**EOG090X0JRW H/ACA snoRNP protein NHP2, Daphnia magna**

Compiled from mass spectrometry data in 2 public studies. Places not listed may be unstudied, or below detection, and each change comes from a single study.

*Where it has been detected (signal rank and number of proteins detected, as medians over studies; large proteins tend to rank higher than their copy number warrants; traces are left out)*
* gut; rank 1300 of 5000 (1 study)
* whole organism; rank 1000 of 2300 (1 study)
* whole body; rank 1600 of 4400 (1 study)